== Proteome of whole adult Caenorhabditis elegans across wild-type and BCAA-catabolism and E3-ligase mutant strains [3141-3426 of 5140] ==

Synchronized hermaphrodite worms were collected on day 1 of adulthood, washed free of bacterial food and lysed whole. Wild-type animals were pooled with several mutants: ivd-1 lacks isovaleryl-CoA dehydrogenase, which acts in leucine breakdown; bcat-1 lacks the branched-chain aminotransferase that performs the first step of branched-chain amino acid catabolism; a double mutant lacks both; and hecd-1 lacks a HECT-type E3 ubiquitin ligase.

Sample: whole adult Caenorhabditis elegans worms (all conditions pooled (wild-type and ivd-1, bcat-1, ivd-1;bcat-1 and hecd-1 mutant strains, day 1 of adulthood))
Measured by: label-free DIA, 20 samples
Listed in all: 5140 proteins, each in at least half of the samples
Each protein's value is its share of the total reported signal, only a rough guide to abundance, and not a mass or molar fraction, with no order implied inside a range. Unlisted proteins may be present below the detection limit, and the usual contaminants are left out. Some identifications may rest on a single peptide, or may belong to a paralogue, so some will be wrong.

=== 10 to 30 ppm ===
Putative low density lipoprotein receptor associated protein (37.4 kD) (5N226)
Acid Alpha Glucosidase Relate (aagr-1)
AMP-Activated protein Kinase Gamma subunit (aakg-2)
Double-stranded RNA-specific adenosine deaminase adr-2 (adr-2)
Arf-1 Guanine nucleotide Exchange Factor homolog (agef-1)
AlkylGuanine DNA alkylTransferase (agt-1)
Aryl hydrocarbon receptor Interacting Protein (AIP) Related (aipr-1)
AANAT (Arylalkylamine N-AcetylTransferase) homolog (anat-1)
AdaPtin, Alpha chain (Clathrin associated complex) (apa-2)
AQuaPorin or aquaglyceroporin related (aqp-1)
ADP-Ribosylation Factor related (arf-6)
Autophagy-related protein 3 (atg-3)
Amino acid Transporter GlycoProtein subunit (atgp-2)
Uncharacterized protein B0035.15 (B0035.15)
GPN-loop GTPase 2 (B0207.6)
THO complex subunit 7 homolog (B0513.2)
Fe2OG dioxygenase domain-containing protein (B0564.2)
Bestrophin homolog 14 (best-14)
Bromodomain-containing protein bet-1 (bet-1)
Mitotic checkpoint serine/threonine-protein kinase bub-1 (bub-1)
Protein BUD31 homolog (bud-31)
Charged multivesicular body protein 2b (C01A2.4)
NADAR domain-containing protein (C08E8.4)
Aminoacylase (C10C5.4)
Alpha-methylacyl-CoA racemase (C24A3.4)
Probable peptidyl-tRNA hydrolase 2 (C24G6.8)
GST_C_6 domain-containing protein (C25H3.7)
Uncharacterized protein (C26B9.3)
RING-type domain-containing protein (C28G1.5)
Uncharacterized protein C29G2.6 (C29G2.6)
UPF0462 protein C4orf33 homolog (C33A12.3)
Phosphate carrier protein, mitochondrial (C33F10.12)
Glucose-methanol-choline oxidoreductase N-terminal domain-containing protein (C34C6.4)
Cleft lip and palate transmembrane protein 1 homolog (C36B7.6)
Nucleolar complex protein 3 homolog (C37H5.5)
Glycerol-3-phosphate phosphatase (C45E5.1)
RNA-binding S4 domain-containing protein (C47B2.9)
[acyl-carrier-protein] S-malonyltransferase (C50D2.9)
TIL domain-containing protein (C53B7.2)
Probable manganese-transporting ATPase catp-8 (catp-8)
CCR (Yeast CCR4/NOT complex component) homolog (ccr-4)
Cyclin-dependent kinase 7 (cdk-7)
Chromo domain-containing protein cec-1 (cec-1)
Chromo domain-containing protein cec-3 (cec-3)
ABC1 atypical kinase-like domain-containing protein (CELE_D2023.6)
PHR domain-containing protein (CELE_EEED8.15)
Variable outer membrane protein (CELE_F10C1.3)
Major sperm protein (CELE_F13A7.1)
Multicopper oxidase (CELE_F21D5.3)
CENP-V/GFA domain-containing protein (CELE_F25B4.8)
Succinate dehydrogenase assembly factor 3 (CELE_F25H9.7)
Domain of unknown function DB domain-containing protein (CELE_F26G1.5)
Peptidase C1A papain C-terminal domain-containing protein (CELE_F32H5.1)
KIF-binding protein (CELE_F33C8.4)
CUB-like domain-containing protein (CELE_F35E12.6)
SGNH_hydro domain-containing protein (CELE_F36A2.9)
TIL domain-containing protein (CELE_F36H9.4)
Pyridine nucleotide-disulfide oxidoreductase domain-containing protein 2 (CELE_F37C4.6)
HAD family phosphatase (CELE_F37H8.3)
Peptidase_M13 domain-containing protein (CELE_F42G10.1)
5'-deoxynucleotidase HDDC2 (CELE_F45F2.9)
CHCH domain-containing protein (CELE_F45H11.5)
Sulfhydryl oxidase (CELE_F47B7.2)
Minor capsid protein (CELE_F53F4.13)
Protein MRVI1 (CELE_F57B10.4)
CHK kinase-like domain-containing protein (CELE_F59B1.8)
Venom protein (CELE_H23N18.5)
DUF389 domain membrane protein (CELE_K06A5.2)
PARP-type domain-containing protein (CELE_K07C5.3)
DUF1176 domain-containing protein (CELE_K08C9.2)
Acyl-CoA dehydrogenase family member 11 (CELE_K09H11.1)
Pre-mRNA-splicing factor Syf1/CRNKL1-like C-terminal HAT-repeats domain-containing protein (CELE_M03F8.3)
FAD-dependent oxidoreductase domain-containing protein 1 (CELE_M04B2.4)
Pyroglutamyl-peptidase 1 (CELE_M04C9.3)
DNA-directed RNA polymerase III subunit RPC9 (CELE_M106.7)
Uncharacterized protein (CELE_R04D3.3)
PH domain-containing protein (CELE_R09E10.6)
Aminopeptidase P N-terminal domain-containing protein (CELE_R119.2)
aralkylamine N-acetyltransferase (CELE_R13D11.4)
Cleft lip and palate transmembrane protein 1 homolog (CELE_R166.2)
Pinin/SDK/MemA protein domain-containing protein (CELE_R186.7)
BPTI/Kunitz inhibitor domain-containing protein (CELE_T01E8.8)
Gamma-glutamyltranspeptidase 1 (CELE_T03D8.6)
Neuropeptide-Like Protein (CELE_T07C12.15)
HotDog ACOT-type domain-containing protein (CELE_T07D3.9)
Trimethylguanosine synthase (CELE_T08G11.4)
Small integral membrane protein 26 (CELE_T09A5.15)
Secreted protein (CELE_T12B5.15)
Thioredoxin domain-containing protein (CELE_T20D4.7)
Major sperm protein (CELE_T22B3.3)
DM2 domain-containing protein (CELE_T24G10.2)
GSKIP domain-containing protein (CELE_T24H7.3)
Acetyl-coenzyme A transporter 1 (CELE_T26C5.3)
Molybdopterin synthase catalytic subunit (CELE_T27A3.6)
Uncharacterized protein (CELE_W01F3.2)
tRNA (adenine(58)-N(1))-methyltransferase catalytic subunit TRMT61A (CELE_W02A11.1)
Williams-Beuren syndrome chromosomal region 16 protein (CELE_W09G3.7)
RNA helicase (CELE_Y23H5B.6)
ShKT domain-containing protein (CELE_Y39G8B.9)
Golgi phosphoprotein 3 homolog sauron (CELE_Y47G6A.18)
DNA-directed RNA polymerase III subunit (CELE_Y47G6A.9)
Fungal lipase-type domain-containing protein (CELE_Y49E10.18)
Fcf2 pre-rRNA processing C-terminal domain-containing protein (CELE_Y49F6B.2)
Protein YIPF (CELE_Y53C12A.3)
Slit-like 3 protein (CELE_Y53H1B.2)
RNA helicase (CELE_Y54G11A.3)
FeS cluster biogenesis domain-containing protein (CELE_Y54G11A.9)
Ubiquitin carboxyl-terminal hydrolase (CELE_Y55F3AM.9)
3'-5' exonuclease domain-containing protein (CELE_Y57A10A.13)
Protein KTI12 homolog (CELE_Y57G11C.43)
Bms1-type G domain-containing protein (CELE_Y61A9LA.10)
Cytidyltransferase-like domain-containing protein (CELE_Y65B4A.8)
Exportin-4 (CELE_Y69A2AR.16)
Major facilitator superfamily (MFS) profile domain-containing protein (CELE_Y82E9BR.16)
Lysosomal cobalamin transporter (CELE_Y87G2A.13)
tRNA (32-2'-O)-methyltransferase regulator THADA (CELE_Y92H12A.5)
RNA helicase (CELE_Y94H6A.5)
DZF domain-containing protein (CELE_Y95B8A.8)
Large ribosomal subunit protein mL52 (CELE_Y95D11A.1)
Cytochrome c oxidase assembly factor 6 homolog (CELE_ZC434.7)
Glycine N-acyltransferase-like protein (CELE_ZK185.3)
tRNA (adenine(58)-N(1))-methyltransferase non-catalytic subunit TRM6 (CELE_ZK858.7)
CRAL/TRIO and GOLD domain suppressor of activated Ras (cgr-1)
CHImaeriN (Rac-GTPase-activating protein) homolog (chin-1)
Serine/threonine-protein kinase chk-1 (chk-1)
C-type LECtin (clec-85)
C-type lectin domain-containing protein 88 (clec-88)
C-type lectin domain-containing protein 91 (clec-91)
Cap-specific mRNA (nucleoside-2'-O-)-methyltransferase 1 (cmtr-1)
Cuticle collagen 14 (col-14)
Putative complexin-1 (cpx-1)
Protein disulfide isomerase crld-1 (crld-1)
Cullin-3 (cul-3)
Cullin-4 (cul-4)
Cytokinesis defective protein 7 (cyk-7)
DAB (Drosophila disabled) homolog (dab-1)
Dauer abnormal formation protein 25 (daf-25)
Protein dao-4 (dao-4)
mRNA-decapping enzyme 1 (dcap-1)
DyNactin Complex component (dnc-4)
DnaJ homolog subfamily B member 1 (dnj-1)
DNaJ domain (Prokaryotic heat shock protein) (dnj-17)
DNaJ domain (Prokaryotic heat shock protein) (dnj-23)
DNaJ domain (Prokaryotic heat shock protein) (dnj-30)
Downstream Of DAF-16 (Regulated by DAF-16) (dod-18)
2-(3-amino-3-carboxypropyl)histidine synthase subunit 1 (dph-1)
Dietary restriction down regulated (drd-5)
Dietary Restriction Response (WT but not eat-2 lifespan increased) (drr-1)
Enhancer of AKt-1 null (eak-7)
Dynamin-like GTPase OPA1, mitochondrial (eat-3)
Yeast Enhancer of DeCapping homolog (edc-3)
LDL receptor repeat-containing protein egg-2 (egg-2)
Eukaryotic Initiation Factor (eif-2bbeta)
Tudor domain-containing protein (ekl-1)
Elongator complex protein 3 (elpc-3)
Suppressor of Ty 6 homolog (emb-5)
ER membrane protein complex subunit 3 (emc-3)
Excretory canal abnormal exc-13 (exc-13)
EXOSome (Multiexonuclease complex) component (exos-9)
Uncharacterized protein F54D1.6 (F54D1.6)
Fatty Acid Amide Hydrolase homolog (faah-2)
Fatty Acid/Retinol binding protein (far-3)
Fatty Acid/Retinol binding protein (far-8)
Fatty acid 2-hydroxylase (fath-1)
FErroChelatase-Like (fecl-1)
Flavin-containing monooxygenase (fmo-5)
Frataxin, mitochondrial (frh-1)
Alpha-(1,3)-fucosyltransferase fut-3 (fut-3)
Probable aldehyde oxidase gad-3 (gad-3)
GAlactosidase/N-Acetylgalactosaminidase (gana-1)
GLutamiNAse (glna-1)
Glyoxalase 1 (glod-4)
Germline survival defective-1 (gls-1)
Polypeptide N-acetylgalactosaminyltransferase 4 (gly-4)
Glucosamine 6-phosphate N-acetyltransferase (gna-1)
Trehalose-phosphatase (gob-1)
GRound-Like (Grd related) (grl-7)
Glutamate Receptor Level Decreased (grld-1)
Hepatocyte Growth factor-Regulated TK Substrate (HRS) family (hgrs-1)
HMG box-containing protein 5 (hmg-5)
Chromobox protein homolog hpl-2 (hpl-2)
CCA tRNA nucleotidyltransferase 1, mitochondrial (hpo-31)
Remorin_C domain-containing protein (hpo-32)
PB1 domain-containing protein (hpo-35)
Eukaryotic translation initiation factor 4E-4 (ife-4)
Intermediate Filament Organize (ifo-1)
ITSN (Intersectin) family (itsn-1)
JmjC domain-containing histone demethylation protein 1 (jhdm-1)
K+/Cl-Cotransporter (kcc-2)
KiDINs220 (Vertebrate scaffold protein) homolog (kdin-1)
Kinesin-like protein (klp-7)
Leucyl Amino-acyl tRNA Synthetase (lars-2)
Multifunctional procollagen lysine hydroxylase and glycosyltransferase (let-268)
Ligand-Gated ion Channel (lgc-34)
DNA ligase 1 (lig-1)
Ras-associating domain-containing protein (lin-33)
Protein lin-41 (lin-41)
LysM Domain (Peptidoglycan binding) protein (lmd-3)
ELRR (Extracellular Leucine-Rich Repeat) ONly (lron-9)
Membrane-bound acylglycerophosphatidylinositol O-acyltransferase mboa-7 (mboa-7)
Plasma membrane calcium-transporting ATPase mca-1 (mca-1)
Muscle EXcess (mex-3)
Mitochondrial scaffolding protein 1 (mics-1)
Abnormal cell migration protein 18 (mig-18)
Mitochondrial Rho GTPase 1 (miro-1)
MethylMalonic Aciduria type B homolog (mmab-1)
Adenylyltransferase and sulfurtransferase MOCS3 (moc-3)
MO25-like protein 2 (mop-25.2)
Multidrug resistance-associated protein 1 (mrp-4)
Mitochondrial Ribosomal Protein, Large (mrpl-20)
Large ribosomal subunit protein uL23m (mrpl-23)
Microfilaria Surface-Associated protein (msa-1)
MSH (MutS Homolog) family (msh-2)
Mitochondrial fission process protein 1 (mtp-18)
Probable peptide chain release factor 1, mitochondrial (mtrf-1L)
B-box type zinc finger protein ncl-1 (ncl-1)
Putative nudix hydrolase 6 (ndx-6)
Nuclear transcription factor Y subunit nfyb-1 (nfyb-1)
Nuclear pore complex protein 14 (npp-14)
Protein npp-24 (npp-24)
26S rRNA (cytosine-C(5))-methyltransferase nsun-5 (nsun-5)
NTF2-related export protein (nxt-1)
Odorant response abnormal protein 4 (odr-4)
Poly(ADP-ribose) glycohydrolase 2 (parg-2)
Protein PAT1 homolog 1 (patr-1)
Prolyl Carboxy Peptidase like (pcp-2)
Prolyl Carboxy Peptidase like (pcp-4)
Probable [pyruvate dehydrogenase (acetyl-transferring)] kinase, mitochondrial (pdhk-2)
Putative pyridoxal kinase (pdxk-1)
Patterned Expression Site (pes-7)
Protein HIstidine Phosphatase (phip-1)
CDP-diacylglycerol--inositol 3-phosphatidyltransferase (pisy-1)
Peroxisomal Membrane Protein related (pmp-4)
ParaPleGiN AAA protease family (ppgn-1)
PIP Kinase (ppk-2)
Bifunctional 3'-phosphoadenosine 5'-phosphosulfate synthase pps-1 (pps-1)
Prion-like-(Q/N-rich)-domain-bearing protein (pqn-39)
Prion-like-(Q/N-rich)-domain-bearing protein (pqn-51)
Tyrosine-protein phosphatase non-receptor type ptp-2 (ptp-2)
PaTched Related family (ptr-24)
tRNA pseudouridine synthase (pus-1)
RFC (DNA replication factor) family (rfc-3)
Putative ATP-dependent RNA helicase rha-2 (rha-2)
Synaptosomal-associated protein (ric-4)
RNA-binding protein rnp-1 (rnp-1)
DNA-directed RNA polymerase II subunit rpb-9 (rpb-9)
DNA-directed RNA polymerase subunit (rpc-1)
RNA POlymerase I (A) subunit (rpoa-49)
ENTH domain-containing protein (rsd-3)
Probable splicing factor, arginine/serine-rich 7 (rsp-7)
Splicing factor 3B subunit 4 (sap-49)
Serine/threonine-protein phosphatase 6 regulatory subunit (saps-1)
CTD small phosphatase-like protein 1 (scpl-1)
SKN-1 Dependent Zygotic transcript (sdz-8)
Splicing factor 3B subunit 6-like protein (sftb-6)
Serine/threonine-protein kinase sgk-1 (sgk-1)
Skp1-related protein (skr-7)
SLC (SoLute Carrier) homolog (slc-25a21)
SaPosin-like Protein family (spp-18)
SaPosin-like Protein family (spp-8)
Xylosyltransferase sqv-6 (sqv-6)
STCH (Truncated HSP) family (stc-1)
Stromal interaction molecule 1 (stim-1)
SUppressor-of-Forked (Drosophila) homolog (suf-1)
SWI/SNF nucleosome remodeling complex component (swsn-3)
Uncharacterized protein T05G5.5 (T05G5.5)
Uncharacterized protein T20B12.3 (T20B12.3)
DPPIV_N domain-containing protein (tag-10)
NOT2/NOT3/NOT5 C-terminal domain-containing protein (tag-153)
Uncharacterized protein (tag-296)
mRNA cap guanine-N(7) methyltransferase (tag-72)
Mitochondrial import inner membrane translocase subunit Tim10B (tin-9.2)
Tumor Susceptibility Gene homolog (tsg-101)
Transthyretin-like protein 3 (ttr-3)
TransThyretin-Related family domain (ttr-34)
NEDD8-conjugating enzyme ubc-12 (ubc-12)
Ubiquitin conjugation factor E4 ufd-2 (ufd-2)
UDP-GlucuronosylTransferase (ugt-12)
BAG domain-containing protein (unc-23)
tRNA endonuclease vms-1 (vms-1)
Related to yeast Vacuolar Protein Sorting factor (vps-25)
5'-3' exoribonuclease 2 homolog (xrn-2)
Phytanoyl-CoA dioxygenase domain-containing protein 1 homolog (Y105C5B.9)
E3 ubiquitin-protein ligase listerin (Y54E10A.11)
Ribosomal RNA-processing protein 7 homolog (ZC434.4)
Putative ATP-dependent RNA helicase ZK686.2 (ZK686.2)